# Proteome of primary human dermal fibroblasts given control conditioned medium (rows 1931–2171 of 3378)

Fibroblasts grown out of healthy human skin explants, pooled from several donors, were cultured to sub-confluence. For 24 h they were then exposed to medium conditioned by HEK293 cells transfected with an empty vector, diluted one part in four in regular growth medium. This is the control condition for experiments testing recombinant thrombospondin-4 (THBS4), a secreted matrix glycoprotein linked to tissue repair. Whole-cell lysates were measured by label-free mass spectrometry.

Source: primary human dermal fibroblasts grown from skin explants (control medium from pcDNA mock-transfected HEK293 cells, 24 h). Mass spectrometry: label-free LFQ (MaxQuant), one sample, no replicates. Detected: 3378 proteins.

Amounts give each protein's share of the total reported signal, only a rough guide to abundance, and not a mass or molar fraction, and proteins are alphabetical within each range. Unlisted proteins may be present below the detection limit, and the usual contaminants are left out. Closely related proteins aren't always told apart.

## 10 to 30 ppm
{"gene name": "AAMDC", "description": "Mth938 domain-containing protein"}
{"gene name": "ABHD10", "description": "Palmitoyl-protein thioesterase ABHD10, mitochondrial"}
{"gene name": "ABHD12", "description": "Lysophosphatidylserine lipase ABHD12"}
{"gene name": "ACACA", "description": "Acetyl-CoA carboxylase 1"}
{"gene name": "ACTBL2", "description": "Beta-actin-like protein 2"}
{"gene name": "ACY1", "description": "Aminoacylase-1"}
{"gene name": "ADAR", "description": "Double-stranded RNA-specific adenosine deaminase"}
{"gene name": "ADGRE5", "description": "Adhesion G protein-coupled receptor E5"}
{"gene name": "ADI1", "description": "Acireductone dioxygenase"}
{"gene name": "AKAP9", "description": "A-kinase anchor protein 9"}
{"gene name": "ANP32E", "description": "Acidic leucine-rich nuclear phosphoprotein 32 family member E"}
{"gene name": "AP3S1", "description": "AP-3 complex subunit sigma-1"}
{"gene name": "ARF5", "description": "ADP-ribosylation factor 5"}
{"gene name": "ARF6", "description": "ADP-ribosylation factor 6"}
{"gene name": "ARFGAP2", "description": "ADP-ribosylation factor GTPase-activating protein 2"}
{"gene name": "ARHGAP18", "description": "Rho GTPase-activating protein 18"}
{"gene name": "ARMT1", "description": "Damage-control phosphatase ARMT1"}
{"gene name": "ARPC1A", "description": "Actin-related protein 2/3 complex subunit 1A"}
{"gene name": "ASS1", "description": "Argininosuccinate synthase"}
{"gene name": "ATP5F1D", "description": "ATP synthase F(1) complex subunit delta, mitochondrial"}
{"gene name": "ATP5PF", "description": "ATP synthase peripheral stalk subunit F6, mitochondrial"}
{"gene name": "BCAT1", "description": "Branched-chain-amino-acid aminotransferase, cytosolic"}
{"gene name": "BCAT2", "description": "Branched-chain-amino-acid aminotransferase, mitochondrial"}
{"gene name": "BCKDK", "description": "Branched-chain alpha-ketoacid dehydrogenase kinase"}
{"gene name": "BRK1", "description": "Protein BRICK1"}
{"gene name": "BROX", "description": "BRO1 domain-containing protein BROX"}
{"gene name": "BZW2", "description": "eIF5-mimic protein 1"}
{"gene name": "C11orf54", "description": "Ester hydrolase C11orf54"}
{"gene name": "CBFB", "description": "Core-binding factor subunit beta"}
{"gene name": "CCDC93", "description": "Coiled-coil domain-containing protein 93"}
{"gene name": "CCS", "description": "Copper chaperone for superoxide dismutase"}
{"gene name": "CDC42EP1", "description": "Cdc42 effector protein 1"}
{"gene name": "CERS2", "description": "Ceramide synthase 2"}
{"gene name": "CHID1", "description": "Chitinase domain-containing protein 1"}
{"gene name": "CHMP5", "description": "Charged multivesicular body protein 5"}
{"gene name": "CIAPIN1", "description": "Anamorsin"}
{"gene name": "CLPP", "description": "ATP-dependent Clp protease proteolytic subunit, mitochondrial"}
{"gene name": "CLPTM1", "description": "Putative lipid scramblase CLPTM1"}
{"gene name": "COL8A1", "description": "Collagen alpha-1(VIII) chain"}
{"gene name": "CPOX", "description": "Oxygen-dependent coproporphyrinogen-III oxidase, mitochondrial"}
{"gene name": "CPQ", "description": "Carboxypeptidase Q"}
{"gene name": "CRIP1", "description": "Cysteine-rich protein 1"}
{"gene name": "CRYZL1", "description": "Quinone oxidoreductase-like protein 1"}
{"gene name": "CSNK1A1", "description": "Casein kinase I isoform alpha"}
{"gene name": "CSNK2A2", "description": "Casein kinase II subunit alpha'"}
{"gene name": "CSPG4", "description": "Chondroitin sulfate proteoglycan 4"}
{"gene name": "CSTF2", "description": "Cleavage stimulation factor subunit 2"}
{"gene name": "CYBRD1", "description": "Plasma membrane ascorbate-dependent reductase CYBRD1"}
{"gene name": "DCPS", "description": "m7GpppX diphosphatase"}
{"gene name": "DENR", "description": "Density-regulated protein"}
{"gene name": "DHRS7", "description": "Dehydrogenase/reductase SDR family member 7"}
{"gene name": "DHX29", "description": "ATP-dependent RNA helicase DHX29"}
{"gene name": "DNAJC1", "description": "DnaJ homolog subfamily C member 1"}
{"gene name": "DNAJC11", "description": "DnaJ homolog subfamily C member 11"}
{"gene name": "DNAJC9", "description": "DnaJ homolog subfamily C member 9"}
{"gene name": "DNASE2", "description": "Deoxyribonuclease-2-alpha"}
{"gene name": "DPP9", "description": "Dipeptidyl peptidase 9"}
{"gene name": "DPY19L1", "description": "Protein C-mannosyl-transferase DPY19L1"}
{"gene name": "DYNLT3", "description": "Dynein light chain Tctex-type 3"}
{"gene name": "EMC3", "description": "ER membrane protein complex subunit 3"}
{"gene name": "EML4", "description": "Echinoderm microtubule-associated protein-like 4"}
{"gene name": "ENSA", "description": "Alpha-endosulfine"}
{"gene name": "ENY2", "description": "Transcription and mRNA export factor ENY2"}
{"gene name": "EPB41L3", "description": "Band 4.1-like protein 3"}
{"gene name": "EPG5", "description": "Ectopic P granules protein 5 homolog"}
{"gene name": "ERLEC1", "description": "Endoplasmic reticulum lectin 1"}
{"gene name": "EXOC1", "description": "Exocyst complex component 1"}
{"gene name": "EXOC3", "description": "Exocyst complex component 3"}
{"gene name": "EXOC4", "description": "Exocyst complex component 4"}
{"gene name": "EXOC7", "description": "Exocyst complex component 7"}
{"gene name": "EXOC8", "description": "Exocyst complex component 8"}
{"gene name": "FAM114A2", "description": "Protein FAM114A2"}
{"gene name": "FAM50A", "description": "Protein FAM50A"}
{"gene name": "FARP1", "description": "FERM, ARHGEF and pleckstrin domain-containing protein 1"}
{"gene name": "FAS", "description": "Tumor necrosis factor receptor superfamily member 6"}
{"gene name": "FHIP2A", "description": "FHF complex subunit HOOK interacting protein 2A"}
{"gene name": "FLOT1", "description": "Flotillin-1"}
{"gene name": "FNDC3A", "description": "Fibronectin type-III domain-containing protein 3A"}
{"gene name": "GABARAP/GABARAPL1", "description": "Gamma-aminobutyric acid receptor-associated protein"}
{"gene name": "GIGYF2", "description": "GRB10-interacting GYF protein 2"}
{"gene name": "GLTP", "description": "Glycolipid transfer protein"}
{"gene name": "GNG5", "description": "Guanine nucleotide-binding protein G(I)/G(S)/G(O) subunit gamma-5"}
{"gene name": "GOLT1B", "description": "Vesicle transport protein GOT1B"}
{"gene name": "GTPBP1", "description": "GTP-binding protein 1"}
{"gene name": "H1-10", "description": "Histone H1.10"}
{"gene name": "HIGD1A/HIGD1C", "description": "HIG1 domain family member 1A, mitochondrial"}
{"gene name": "HLA-C", "description": "HLA class I histocompatibility antigen, C alpha chain"}
{"gene name": "HMGA1", "description": "High mobility group protein HMG-I/HMG-Y"}
{"gene name": "ICAM1", "description": "Intercellular adhesion molecule 1"}
{"gene name": "IDI1", "description": "Isopentenyl-diphosphate Delta-isomerase 1"}
{"gene name": "ITGA6", "description": "Integrin alpha-6"}
{"gene name": "ITGB3", "description": "Integrin beta-3"}
{"gene name": "KEAP1", "description": "Kelch-like ECH-associated protein 1"}
{"gene name": "KGD4", "description": "Alpha-ketoglutarate dehydrogenase component 4"}
{"gene name": "KIFBP", "description": "KIF-binding protein"}
{"gene name": "KPNA1", "description": "Importin subunit alpha-5"}
{"gene name": "KRT19", "description": "Keratin, type I cytoskeletal 19"}
{"gene name": "KYAT3", "description": "Kynurenine--oxoglutarate transaminase 3"}
{"gene name": "LCLAT1", "description": "Lysocardiolipin acyltransferase 1"}
{"gene name": "LGMN", "description": "Legumain"}
{"gene name": "LSM1", "description": "U6 snRNA-associated Sm-like protein LSm1"}
{"gene name": "LSM8", "description": "U6 snRNA-associated Sm-like protein LSm8"}
{"gene name": "LUC7L3", "description": "Luc7-like protein 3"}
{"gene name": "LUM", "description": "Lumican"}
{"gene name": "MALT1", "description": "Mucosa-associated lymphoid tissue lymphoma translocation protein 1"}
{"gene name": "MAP1LC3A", "description": "Microtubule-associated protein 1 light chain 3 alpha"}
{"gene name": "MAP3K20", "description": "Mitogen-activated protein kinase kinase kinase 20"}
{"gene name": "MCM3", "description": "DNA replication licensing factor MCM3"}
{"gene name": "MCRIP1", "description": "Mapk-regulated corepressor-interacting protein 1"}
{"gene name": "MCU", "description": "Calcium uniporter protein, mitochondrial"}
{"gene name": "MPST", "description": "3-mercaptopyruvate sulfurtransferase"}
{"gene name": "MROH1", "description": "Maestro heat-like repeat-containing protein family member 1"}
{"gene name": "MRPL27", "description": "Large ribosomal subunit protein bL27m"}
{"gene name": "MRPL45", "description": "Large ribosomal subunit protein mL45"}
{"gene name": "MTOR", "description": "Serine/threonine-protein kinase mTOR"}
{"gene name": "MTX1", "description": "Metaxin-1"}
{"gene name": "MVD", "description": "Diphosphomevalonate decarboxylase"}
{"gene name": "MYG1", "description": "MYG1 exonuclease"}
{"gene name": "MYO9B", "description": "Unconventional myosin-IXb"}
{"gene name": "NDUFA11", "description": "NADH dehydrogenase [ubiquinone] 1 alpha subcomplex subunit 11"}
{"gene name": "NDUFA12", "description": "NADH dehydrogenase [ubiquinone] 1 alpha subcomplex subunit 12"}
{"gene name": "NDUFA13", "description": "NADH dehydrogenase [ubiquinone] 1 alpha subcomplex subunit 13"}
{"gene name": "NDUFA2", "description": "NADH dehydrogenase [ubiquinone] 1 alpha subcomplex subunit 2"}
{"gene name": "NDUFA6", "description": "NADH dehydrogenase [ubiquinone] 1 alpha subcomplex subunit 6"}
{"gene name": "NDUFB1", "description": "NADH dehydrogenase [ubiquinone] 1 beta subcomplex subunit 1"}
{"gene name": "NDUFB11", "description": "NADH dehydrogenase [ubiquinone] 1 beta subcomplex subunit 11, mitochondrial"}
{"gene name": "NDUFB6", "description": "NADH dehydrogenase [ubiquinone] 1 beta subcomplex subunit 6"}
{"gene name": "NDUFB7", "description": "NADH dehydrogenase [ubiquinone] 1 beta subcomplex subunit 7"}
{"gene name": "NDUFB9", "description": "NADH dehydrogenase [ubiquinone] 1 beta subcomplex subunit 9"}
{"gene name": "NDUFC2/NDUFC2-KCTD14", "description": "NADH dehydrogenase [ubiquinone] 1 subunit C2"}
{"gene name": "NHLRC2", "description": "NHL repeat-containing protein 2"}
{"gene name": "NIPSNAP3A", "description": "Protein NipSnap homolog 3A"}
{"gene name": "NUBP2", "description": "Cytosolic Fe-S cluster assembly factor NUBP2"}
{"gene name": "NUDCD1", "description": "NudC domain-containing protein 1"}
{"gene name": "NUP155", "description": "Nuclear pore complex protein Nup155"}
{"gene name": "NUP54", "description": "Nucleoporin p54"}
{"gene name": "NUP62", "description": "Nuclear pore glycoprotein p62"}
{"gene name": "NXN", "description": "Nucleoredoxin"}
{"gene name": "OGT", "description": "UDP-N-acetylglucosamine--peptide N-acetylglucosaminyltransferase 110 kDa subunit"}
{"gene name": "PAPSS1", "description": "Bifunctional 3'-phosphoadenosine 5'-phosphosulfate synthase 1"}
{"gene name": "PDCD4", "description": "Programmed cell death protein 4"}
{"gene name": "PDE12", "description": "2',5'-phosphodiesterase 12"}
{"gene name": "PEF1", "description": "Peflin"}
{"gene name": "PFDN4", "description": "Prefoldin subunit 4"}
{"gene name": "PGP", "description": "Glycerol-3-phosphate phosphatase"}
{"gene name": "PI4K2A", "description": "Phosphatidylinositol 4-kinase type 2-alpha"}
{"gene name": "PIP4K2A", "description": "Phosphatidylinositol 5-phosphate 4-kinase type-2 alpha"}
{"gene name": "PITHD1", "description": "PITH domain-containing protein 1"}
{"gene name": "PLCD1", "description": "1-phosphatidylinositol 4,5-bisphosphate phosphodiesterase delta-1"}
{"gene name": "PMVK", "description": "Phosphomevalonate kinase"}
{"gene name": "PNPLA6", "description": "Patatin-like phospholipase domain-containing protein 6"}
{"gene name": "PNPT1", "description": "Polyribonucleotide nucleotidyltransferase 1, mitochondrial"}
{"gene name": "POLR2E", "description": "DNA-directed RNA polymerases I, II, and III subunit RPABC1"}
{"gene name": "PPM1F", "description": "Protein phosphatase 1F"}
{"gene name": "PRKCA", "description": "Protein kinase C alpha type"}
{"gene name": "PRRC2C", "description": "Protein PRRC2C"}
{"gene name": "PSMB9", "description": "Proteasome subunit beta type-9"}
{"gene name": "PTGS1", "description": "Prostaglandin G/H synthase 1"}
{"gene name": "PTTG1IP", "description": "Pituitary tumor-transforming gene 1 protein-interacting protein"}
{"gene name": "PURA", "description": "Transcriptional activator protein Pur-alpha"}
{"gene name": "PVR", "description": "Poliovirus receptor"}
{"gene name": "PWP1", "description": "Periodic tryptophan protein 1 homolog"}
{"gene name": "QKI", "description": "KH domain-containing RNA-binding protein QKI"}
{"gene name": "QNG1", "description": "Queuosine 5'-phosphate N-glycosylase/hydrolase"}
{"gene name": "RAB39A", "description": "Ras-related protein Rab-39A"}
{"gene name": "RABEP1", "description": "Rab GTPase-binding effector protein 1"}
{"gene name": "RABGAP1", "description": "Rab GTPase-activating protein 1"}
{"gene name": "RABGGTA", "description": "Geranylgeranyl transferase type-2 subunit alpha"}
{"gene name": "RAD50", "description": "DNA repair protein RAD50"}
{"gene name": "RALB", "description": "Ras-related protein Ral-B"}
{"gene name": "RBM12", "description": "RNA-binding protein 12"}
{"gene name": "RCN2", "description": "Reticulocalbin-2"}
{"gene name": "RELA", "description": "Transcription factor p65"}
{"gene name": "RIDA", "description": "2-iminobutanoate/2-iminopropanoate deaminase"}
{"gene name": "RILPL1", "description": "RILP-like protein 1"}
{"gene name": "RND3", "description": "Rho-related GTP-binding protein RhoE"}
{"gene name": "RNF114", "description": "E3 ubiquitin-protein ligase RNF114"}
{"gene name": "ROCK1", "description": "Rho-associated protein kinase 1"}
{"gene name": "RPA3", "description": "Replication protein A 14 kDa subunit"}
{"gene name": "S100A3", "description": "Protein S100-A3"}
{"gene name": "SAMHD1", "description": "Deoxynucleoside triphosphate triphosphohydrolase SAMHD1"}
{"gene name": "SBF2", "description": "Myotubularin-related protein 13"}
{"gene name": "SCCPDH", "description": "Saccharopine dehydrogenase-like oxidoreductase"}
{"gene name": "SCO1", "description": "Protein SCO1 homolog, mitochondrial"}
{"gene name": "SF3B2", "description": "Splicing factor 3B subunit 2"}
{"gene name": "SH3BP4", "description": "SH3 domain-binding protein 4"}
{"gene name": "SH3GLB2", "description": "Endophilin-B2"}
{"gene name": "SIL1", "description": "Nucleotide exchange factor SIL1"}
{"gene name": "SLC16A1", "description": "Monocarboxylate transporter 1"}
{"gene name": "SLC35A4", "description": "SLC35A4 upstream open reading frame protein"}
{"gene name": "SLC35F6", "description": "Solute carrier family 35 member F6"}
{"gene name": "SMC2", "description": "Structural maintenance of chromosomes protein 2"}
{"gene name": "SMPD1", "description": "Sphingomyelin phosphodiesterase"}
{"gene name": "SNAP23", "description": "Synaptosomal-associated protein 23"}
{"gene name": "SNRPC", "description": "U1 small nuclear ribonucleoprotein C"}
{"gene name": "SORBS3", "description": "Vinexin"}
{"gene name": "SPR", "description": "Sepiapterin reductase"}
{"gene name": "STRN3", "description": "Striatin-3"}
{"gene name": "STXBP3", "description": "Syntaxin-binding protein 3"}
{"gene name": "SUMO1P1/SUMO1", "description": "Small ubiquitin-related modifier 5"}
{"gene name": "TBC1D5", "description": "TBC1 domain family member 5"}
{"gene name": "TBRG4", "description": "FAST kinase domain-containing protein 4"}
{"gene name": "TCEAL3/TCEAL5/TCEAL6", "description": "Transcription elongation factor A protein-like 3"}
{"gene name": "TES", "description": "Testin"}
{"gene name": "TGOLN2", "description": "Trans-Golgi network integral membrane protein 2"}
{"gene name": "TIMM44", "description": "Mitochondrial import inner membrane translocase subunit TIM44"}
{"gene name": "TIMM50", "description": "Mitochondrial import inner membrane translocase subunit TIM50"}
{"gene name": "TJP1", "description": "Tight junction protein 1"}
{"gene name": "TMED4", "description": "Transmembrane emp24 domain-containing protein 4"}
{"gene name": "TMEM33", "description": "Transmembrane protein 33"}
{"gene name": "TNC", "description": "Tenascin"}
{"gene name": "TOP1", "description": "DNA topoisomerase 1"}
{"gene name": "TOR1B", "description": "Torsin-1B"}
{"gene name": "TRIP11", "description": "Thyroid receptor-interacting protein 11"}
{"gene name": "TSG101", "description": "Tumor susceptibility gene 101 protein"}
{"gene name": "TTC1", "description": "Tetratricopeptide repeat protein 1"}
{"gene name": "TTC9C", "description": "Tetratricopeptide repeat protein 9C"}
{"gene name": "TTLL12", "description": "Tubulin--tyrosine ligase-like protein 12"}
{"gene name": "TUBGCP2", "description": "Gamma-tubulin complex component 2"}
{"gene name": "UBA7", "description": "Ubiquitin-like modifier-activating enzyme 7"}
{"gene name": "UBE3A", "description": "Ubiquitin-protein ligase E3A"}
{"gene name": "UBE4B", "description": "Ubiquitin conjugation factor E4 B"}
{"gene name": "UBL5", "description": "Ubiquitin-like protein 5"}
{"gene name": "UBQLN2", "description": "Ubiquilin-2"}
{"gene name": "UBXN6", "description": "UBX domain-containing protein 6"}
{"gene name": "UQCRH", "description": "Cytochrome b-c1 complex subunit 6, mitochondrial"}
{"gene name": "VPS16", "description": "Vacuolar protein sorting-associated protein 16 homolog"}
{"gene name": "VPS33A", "description": "Vacuolar protein sorting-associated protein 33A"}
{"gene name": "VPS45", "description": "Vacuolar protein sorting-associated protein 45"}
{"gene name": "VPS4A", "description": "Vacuolar protein sorting-associated protein 4A"}
{"gene name": "VTI1B", "description": "Vesicle transport through interaction with t-SNAREs homolog 1B"}
{"gene name": "WASL", "description": "Actin nucleation-promoting factor WASL"}
{"gene name": "WDR44", "description": "WD repeat-containing protein 44"}
{"gene name": "WDR77", "description": "Methylosome protein WDR77"}
{"gene name": "WDR82", "description": "WD repeat-containing protein 82"}
{"gene name": "XPO7", "description": "Exportin-7"}
{"gene name": "YBX3", "description": "Y-box-binding protein 3"}
{"gene name": "YIF1B", "description": "Protein YIF1B"}
{"gene name": "YIPF5", "description": "Protein YIPF5"}
{"gene name": "ZC3H15", "description": "Zinc finger CCCH domain-containing protein 15"}
{"gene name": "ZFP36L1", "description": "mRNA decay activator protein ZFP36L1"}